## MFN1 re-expression in MFN1 knockout human HEK293 cells: whole-cell proteome

MFN1 knockout HEK293 cells were compared with the same knockout stably expressing FLAG-tagged mitofusin 1 (MFN1). MFN1 is an outer mitochondrial membrane GTPase that, together with MFN2, mediates mitochondrial fusion. Whole-cell proteomes were measured by label-free mass spectrometry.

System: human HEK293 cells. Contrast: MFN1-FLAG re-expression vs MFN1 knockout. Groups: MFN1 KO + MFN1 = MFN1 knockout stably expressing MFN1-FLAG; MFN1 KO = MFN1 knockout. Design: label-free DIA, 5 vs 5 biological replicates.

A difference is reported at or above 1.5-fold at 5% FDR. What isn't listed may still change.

Of 6765 proteins tested, 1 was higher and 5 lower in “MFN1 KO + MFN1” than in “MFN1 KO”.

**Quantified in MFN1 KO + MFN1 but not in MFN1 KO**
- MFN1	5/5 replicates

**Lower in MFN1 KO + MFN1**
- AMOT	2.5×
- CRMP1	1.9×
- GK	1.8×
- SESN1	1.8×
- CPS1	1.5×

Apart from the return of MFN1 itself, few proteins pass the test. The re-expressed MFN1 reaches a level several-fold below that of endogenous MFN1 in wild-type cells, so this comparison reflects only partial restoration.